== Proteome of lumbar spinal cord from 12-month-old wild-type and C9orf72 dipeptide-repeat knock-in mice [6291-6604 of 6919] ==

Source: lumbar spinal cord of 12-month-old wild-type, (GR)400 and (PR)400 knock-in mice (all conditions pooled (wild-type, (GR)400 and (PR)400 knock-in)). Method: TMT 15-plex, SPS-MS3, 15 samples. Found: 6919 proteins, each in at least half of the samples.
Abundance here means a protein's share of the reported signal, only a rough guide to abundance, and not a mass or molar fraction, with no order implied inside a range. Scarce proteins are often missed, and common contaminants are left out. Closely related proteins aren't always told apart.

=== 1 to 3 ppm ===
- Abhd13, Protein ABHD13
- Acbd7, Acyl-CoA-binding domain-containing protein 7
- Acss3, Acyl-CoA synthetase short-chain family member 3, mitochondrial
- Adarb1, Double-stranded RNA-specific editase 1
- Adgrb2, Adhesion G protein-coupled receptor B2
- Aif1, Allograft inflammatory factor 1
- Alkbh7, Alpha-ketoglutarate-dependent dioxygenase alkB homolog 7, mitochondrial
- Anapc16, Anaphase-promoting complex subunit 16
- Ankrd52, Serine/threonine-protein phosphatase 6 regulatory ankyrin repeat subunit C
- Arap1, Arf-GAP with Rho-GAP domain, ANK repeat and PH domain-containing protein 1
- Arhgap6, Rho GTPase-activating protein 6
- Arhgef25, Rho guanine nucleotide exchange factor 25
- Atf6, Cyclic AMP-dependent transcription factor ATF-6 alpha
- Atg101, Autophagy-related protein 101
- Atg14, Beclin 1-associated autophagy-related key regulator
- Atp2a3, Sarcoplasmic/endoplasmic reticulum calcium ATPase 3
- Azgp1, Zinc-alpha-2-glycoprotein
- Azi2, 5-azacytidine-induced protein 2
- Bloc1s2, Biogenesis of lysosome-related organelles complex 1 subunit 2
- Bmal1, Basic helix-loop-helix ARNT-like protein 1
- Brd9, Bromodomain-containing protein 9
- Brinp2, BMP/retinoic acid-inducible neural-specific protein 2
- Ca5b, Carbonic anhydrase 5B, mitochondrial
- Camp, Cathelicidin antimicrobial peptide
- Casc3, Protein CASC3
- Ccdc120, Coiled-coil domain-containing protein 120
- Ccdc167, Coiled-coil domain-containing protein 167
- Ccdc88c, Protein Daple
- Ccdc97, Coiled-coil domain-containing protein 97
- Cdk11b, Cyclin-dependent kinase 11B
- Celf1, CUGBP Elav-like family member 1
- Cep135, Centrosomal protein of 135 kDa
- Cfp, Properdin
- Cgn, Cingulin
- Cic, Protein capicua homolog
- Cln5, Bis(monoacylglycero)phosphate synthase CLN5
- Cntn3, Contactin-3
- Cpne8, Copine-8
- Crabp2, Cellular retinoic acid-binding protein 2
- Crtc3, CREB-regulated transcription coactivator 3
- Ctc1, CST complex subunit CTC1
- Ctdsp1, Carboxy-terminal domain RNA polymerase II polypeptide A small phosphatase 1
- Cul7, Cullin-7
- Cwf19l1, CWF19-like protein 1
- Cxxc1, CXXC-type zinc finger protein 1
- Cybc1, Cytochrome b-245 chaperone 1
- Cybrd1, Plasma membrane ascorbate-dependent reductase CYBRD1
- Cyp4f14/Cyp4f3, Leukotriene-B4 omega-hydroxylase 3
- Cystm1, Cysteine-rich and transmembrane domain-containing protein 1
- Cyth2, Cytohesin-2
- Cyth3, Cytohesin-3
- Dcaf1, DDB1- and CUL4-associated factor 1
- Dcaf11, DDB1- and CUL4-associated factor 11
- Dcp1a, mRNA-decapping enzyme 1A
- Dctpp1, dCTP pyrophosphatase 1
- Ddx41, Probable ATP-dependent RNA helicase DDX41
- Dennd6a, Protein DENND6A
- Dipk1a, Divergent protein kinase domain 1A
- Dnajc30, DnaJ homolog subfamily C member 30, mitochondrial
- Dnttip2, Deoxynucleotidyltransferase terminal-interacting protein 2
- Dok7, Protein Dok-7
- Dph2, 2-(3-amino-3-carboxypropyl)histidine synthase subunit 2
- Dpyd, Dihydropyrimidine dehydrogenase [NADP(+)]
- Dusp22, Dual specificity protein phosphatase 22
- Dusp26, Dual specificity protein phosphatase 26
- Ebag9, Receptor-binding cancer antigen expressed on SiSo cells
- Eif2s3y, Eukaryotic translation initiation factor 2 subunit 3, Y-linked
- Emc4, ER membrane protein complex subunit 4
- Eng, Endoglin
- Engase, Cytosolic endo-beta-N-acetylglucosaminidase
- Erich5, Glutamate-rich protein 5
- F10, Coagulation factor X
- Fam32a, Protein FAM32A
- Fbxo45, F-box/SPRY domain-containing protein 1
- Fchsd1, F-BAR and double SH3 domains protein 1
- Fhod3, FH1/FH2 domain-containing protein 3
- Flrt1, Leucine-rich repeat transmembrane protein FLRT1
- Foxk1, Forkhead box protein K1
- Fras1, Extracellular matrix organizing protein FRAS1
- Frmpd4, FERM and PDZ domain-containing protein 4
- Galnt17, Polypeptide N-acetylgalactosaminyltransferase 17
- Garem2, GRB2-associated and regulator of MAPK protein 2
- Glt1d1, Glycosyltransferase 1 domain-containing protein 1
- Gm11992, Uncharacterized protein C7orf57 homolog
- Gnl3/Ccdc157, Guanine nucleotide-binding protein-like 3
- Gnptg, N-acetylglucosamine-1-phosphotransferase subunit gamma
- Gpat3, Glycerol-3-phosphate acyltransferase 3
- Gpr89, Golgi pH regulator
- Grcc10, Protein C10
- Gsta3, Glutathione S-transferase A3
- Gtf2e2, General transcription factor IIE subunit 2
- Gtf2h4, General transcription factor IIH subunit 4
- Gtf3c5, General transcription factor 3C polypeptide 5
- Gtpbp3, 5-taurinomethyluridine-[tRNA] synthase subunit GTPB3, mitochondrial
- H2-Ab1, H-2 class II histocompatibility antigen, A beta chain
- H6pd, GDH/6PGL endoplasmic bifunctional protein
- Hgh1, Protein HGH1 homolog
- Hmbox1, Homeobox-containing protein 1
- Hmg20a, High mobility group protein 20A
- Hoxb6, Homeobox protein Hox-B6
- Hpgds, Hematopoietic prostaglandin D synthase
- Hspb6, Heat shock protein beta-6
- Htr1b, 5-hydroxytryptamine receptor 1B
- Icam5, Intercellular adhesion molecule 5
- Icoslg, ICOS ligand
- Ifi204, Interferon-activable protein 204
- Ifit2, Interferon-induced protein with tetratricopeptide repeats 2
- Igdcc4, Immunoglobulin superfamily DCC subclass member 4
- Igkv9-120, Immunoglobulin kappa chain variable 9-120
- Iigp1, Interferon-inducible GTPase 1
- Incenp, Inner centromere protein
- Insyn2a, Inhibitory synaptic factor 2A
- IntS13, Integrator complex subunit 13
- Ipo13, Importin-13
- Ireb2, Iron-responsive element-binding protein 2
- Irs1, Insulin receptor substrate 1
- Kat8, Histone acetyltransferase KAT8
- Kcnh7, Voltage-gated inwardly rectifying potassium channel KCNH7
- Kcnq3, Potassium voltage-gated channel subfamily KQT member 3
- Kiaa1549, UPF0606 protein KIAA1549
- Kif16b, Kinesin-like protein KIF16B
- Kirrel1, Kin of IRRE-like protein 1
- Klhdc9, Kelch domain-containing protein 9
- Klhl42, Kelch-like protein 42
- Kpna2, Importin subunit alpha-1
- Krit1, Krev interaction trapped protein 1
- Ldb1, LIM domain-binding protein 1
- Lgals3bp, Galectin-3-binding protein
- Lgi4, Leucine-rich repeat LGI family member 4
- Lmbrd1, Lysosomal cobalamin transport escort protein LMBD1
- Lonp2, Lon protease homolog 2, peroxisomal
- Lrch4, Leucine-rich repeat and calponin homology domain-containing protein 4
- Lsm11, U7 snRNA-associated Sm-like protein LSm11
- Lurap1l, Leucine rich adaptor protein 1-like
- Man2a2, Alpha-mannosidase 2x
- Map3k13, Mitogen-activated protein kinase kinase kinase 13
- Mapk11, Mitogen-activated protein kinase 11
- Med1, Mediator of RNA polymerase II transcription subunit 1
- Mef2d, Myocyte-specific enhancer factor 2D
- Megf8, Multiple epidermal growth factor-like domains protein 8
- Mfsd4a, Major facilitator superfamily domain-containing protein 4A
- Micall2, MICAL-like protein 2
- Mocs1, Molybdenum cofactor biosynthesis protein 1
- Mov10, Putative helicase MOV-10
- Moxd1, DBH-like monooxygenase protein 1
- Mrpl35, Large ribosomal subunit protein bL35m
- Mrpl40, Large ribosomal subunit protein mL40
- Mrps18a, Large ribosomal subunit protein mL66
- Mthfd2, Bifunctional methylenetetrahydrofolate dehydrogenase/cyclohydrolase, mitochondrial
- Mtmr14, Phosphatidylinositol-3,5-bisphosphate 3-phosphatase MTMR14
- Nacc1, Nucleus accumbens-associated protein 1
- Nat14, Probable N-acetyltransferase 14
- Ncor1, Nuclear receptor corepressor 1
- Ndst1, Bifunctional heparan sulfate N-deacetylase/N-sulfotransferase 1
- Nectin2, Nectin-2
- Nectin3, Nectin-3
- Nelfa, Negative elongation factor A
- Neurl4, Neuralized-like protein 4
- Nhlrc3, NHL repeat-containing protein 3
- Nptx2, Neuronal pentraxin-2
- Ntaq1, Protein N-terminal glutamine amidohydrolase
- Nup210, Nuclear pore membrane glycoprotein 210
- Nvl, Nuclear valosin-containing protein-like
- P2rx4, P2X purinoceptor 4
- Pak4, Serine/threonine-protein kinase PAK 4
- Paqr6, Membrane progestin receptor delta
- Parp12, Protein mono-ADP-ribosyltransferase PARP12
- Patl1, Protein PAT1 homolog 1
- Pbx1/Pbx3/Pbx4/…, Pre-B-cell leukemia transcription factor 1
- Pcolce, Procollagen C-endopeptidase enhancer 1
- Pdgfra, Platelet-derived growth factor receptor alpha
- Pelp1, Proline-, glutamic acid- and leucine-rich protein 1
- Pex13, Peroxisomal membrane protein PEX13
- Phf14, PHD finger protein 14
- Phyh, Phytanoyl-CoA dioxygenase, peroxisomal
- Pirt, Phosphoinositide-interacting protein
- Plce1, 1-phosphatidylinositol 4,5-bisphosphate phosphodiesterase epsilon-1
- Plek, Pleckstrin
- Plekhh2, Pleckstrin homology domain-containing family H member 2
- Plin1, Perilipin-1
- Pltp, Phospholipid transfer protein
- Plxnc1, Plexin-C1
- Pogz, Pogo transposable element with ZNF domain
- Polr2h, DNA-directed RNA polymerases I, II, and III subunit RPABC3
- Polr3e, DNA-directed RNA polymerase III subunit RPC5
- Pomk, Protein O-mannose kinase
- Ppil4, Peptidyl-prolyl cis-trans isomerase-like 4
- Ppp1r10, Serine/threonine-protein phosphatase 1 regulatory subunit 10
- Prag1, Inactive tyrosine-protein kinase PRAG1
- Prcp, Lysosomal Pro-X carboxypeptidase
- Psmb9, Proteasome subunit beta type-9
- Pstpip1, Proline-serine-threonine phosphatase-interacting protein 1
- Ptpn1, Tyrosine-protein phosphatase non-receptor type 1
- Pum2, Pumilio homolog 2
- Pwp1, Periodic tryptophan protein 1 homolog
- Pycard, Apoptosis-associated speck-like protein containing a CARD
- Qtrt2, Queuine tRNA-ribosyltransferase accessory subunit 2
- Rab32, Ras-related protein Rab-32
- Rab36, Ras-related protein Rab-36
- Ralgapa2, Ral GTPase-activating protein subunit alpha-2
- Ranbp10, Ran-binding protein 10
- Rapgef3, Rap guanine nucleotide exchange factor 3
- Rbbp6, E3 ubiquitin-protein ligase RBBP6
- Rbm5, RNA-binding protein 5
- Rbms2, RNA-binding motif, single-stranded-interacting protein 2
- Rc3h2, Roquin-2
- Rel, Proto-oncogene c-Rel
- Rem2, GTP-binding protein REM 2
- Rfxap, Regulatory factor X-associated protein
- Rhobtb3, Rho-related BTB domain-containing protein 3
- Rlig1, RNA ligase 1
- Rnase4, Ribonuclease 4
- Rnaseh2a, Ribonuclease H2 subunit A
- Rnf115, E3 ubiquitin-protein ligase RNF115
- Rnf126, E3 ubiquitin-protein ligase RNF126
- Rrs1, Ribosome biogenesis regulatory protein homolog
- Rtl1, Retrotransposon-like protein 1
- Rtn2, Reticulon-2
- Selenok, Selenoprotein K
- Selenop, Selenoprotein P
- Senp2, Sentrin-specific protease 2
- Sh3rf1, E3 ubiquitin-protein ligase SH3RF1
- Shc1, SHC-transforming protein 1
- Shisa8, Protein shisa-8
- Shroom3, Protein Shroom3
- Sil1, Nucleotide exchange factor SIL1
- Sipa1, Signal-induced proliferation-associated protein 1
- Slain2, SLAIN motif-containing protein 2
- Slc25a31, ADP/ATP translocase 4
- Slc2a8, Solute carrier family 2, facilitated glucose transporter member 8
- Slc35b2, Adenosine 3'-phospho 5'-phosphosulfate transporter 1
- Slc35d3, Solute carrier family 35 member D3
- Slc38a10, Solute carrier family 38 member 10
- Slco3a1, Solute carrier organic anion transporter family member 3A1
- Slx9, Ribosome biogenesis protein SLX9 homolog
- Smad1, Mothers against decapentaplegic homolog 1
- Smn1, Survival motor neuron protein
- Smox, Spermine oxidase
- Snx19, Sorting nexin-19
- Spry2, Protein sprouty homolog 2
- Srfbp1, Serum response factor-binding protein 1
- Srxn1, Sulfiredoxin-1
- Ss18l1, Calcium-responsive transactivator
- Ssh3, Protein phosphatase Slingshot homolog 3
- Ssna1, Microtubule nucleation factor SSNA1
- St8sia3, Alpha-N-acetylneuraminate alpha-2,8-sialyltransferase ST8SIA3
- Stard3, StAR-related lipid transfer protein 3
- Steap4, Metalloreductase STEAP4
- Stum, Protein stum homolog
- Sumf2, Inactive C-alpha-formylglycine-generating enzyme 2
- Syndig1, Synapse differentiation-inducing gene protein 1
- Tap2, Antigen peptide transporter 2
- Tbl3, Transducin beta-like protein 3
- Tceal1, Transcription elongation factor A protein-like 1
- Tcf20, Transcription factor 20
- Tenm2, Teneurin-2
- Terf2, Telomeric repeat-binding factor 2
- Terf2ip, Telomeric repeat-binding factor 2-interacting protein 1
- Tes, Testin
- Tgs1, Trimethylguanosine synthase
- Thbd, Thrombomodulin
- Thoc1, THO complex subunit 1
- Thoc6, THO complex subunit 6 homolog
- Timm21, Mitochondrial import inner membrane translocase subunit Tim21
- Tlcd3b, Ceramide synthase
- Tmed3, Transmembrane emp24 domain-containing protein 3
- Tmem117, Transmembrane protein 117
- Tmem135, Transmembrane protein 135
- Tmem209, Transmembrane protein 209
- Tmem237, Transmembrane protein 237
- Tmem41a, Transmembrane protein 41A
- Tmem62, Transmembrane protein 62
- Tmem63c, Osmosensitive cation channel TMEM63C
- Tmem87b, Transmembrane protein 87B
- Tmem9, Proton-transporting V-type ATPase complex assembly regulator TMEM9
- Tmtc1, Protein O-mannosyl-transferase TMTC1
- Tnk2, Activated CDC42 kinase 1
- Tor1aip2, Torsin-1A-interacting protein 2
- Tradd, Tumor necrosis factor receptor type 1-associated DEATH domain protein
- Trak1, Trafficking kinesin-binding protein 1
- Trim35, E3 ubiquitin-protein ligase TRIM35
- Trip6, Thyroid receptor-interacting protein 6
- Trit1, tRNA dimethylallyltransferase
- Trmt1l, tRNA (guanine(27)-N(2))-dimethyltransferase
- Trmt2a, tRNA (uracil-5-)-methyltransferase homolog A
- Ttc21b, Tetratricopeptide repeat protein 21B
- Ttc27, Tetratricopeptide repeat protein 27
- Ttc33, Tetratricopeptide repeat protein 33
- Ttc5, Tetratricopeptide repeat protein 5
- Ttll1, Polyglutamylase complex subunit TTLL1
- Ttyh3, Protein tweety homolog 3
- Tubb1, Tubulin beta-1 chain
- Tut7, Terminal uridylyltransferase 7
- Ube2l6/Uvrag, Ubiquitin/ISG15-conjugating enzyme E2 L6
- Ugdh, UDP-glucose 6-dehydrogenase
- Usp33, Ubiquitin carboxyl-terminal hydrolase 33
- Usp34, Ubiquitin carboxyl-terminal hydrolase 34
- Usp48, Ubiquitin carboxyl-terminal hydrolase 48
- Utp14a, U3 small nucleolar RNA-associated protein 14 homolog A
- Vangl1, Vang-like protein 1
- Vhl, von Hippel-Lindau disease tumor suppressor
- Wdr24, GATOR2 complex protein WDR24
- Wipf1, WAS/WASL-interacting protein family member 1
- Wtap, Pre-mRNA-splicing regulator WTAP
- Xaf1, XIAP-associated factor 1
- Xkr4, XK-related protein 4
- Xpr1, Solute carrier family 53 member 1
- Yap1, Transcriptional coactivator YAP1
- Yeats4, YEATS domain-containing protein 4
- Ypel5, Protein yippee-like 5
- Zc3h13, Zinc finger CCCH domain-containing protein 13
- Zdhhc8, Palmitoyltransferase ZDHHC8
- Znrf1, E3 ubiquitin-protein ligase ZNRF1
- Zscan26, Zinc finger and SCAN domain-containing protein 26